## Choloylglycine hydrolase family protein (SAUSA300_0269) in Staphylococcus aureus

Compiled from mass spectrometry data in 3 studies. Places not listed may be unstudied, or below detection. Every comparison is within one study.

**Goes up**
- Staphylococcus aureus USA300 LAC wild-type cells grown in TSB; 500 µM 2,2-dipyridyl (6 h) vs untreated: 4.7x (n=3)
- cells of Staphylococcus aureus USA300 LAC grown in TSB; 16 h vs 3 h of growth: 1.6x (n=4)

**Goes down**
- Staphylococcus aureus JE2 (MRSA) cultures grown on agar; growth in milk vs growth on bovine serum: quantified only in Serum (n=5)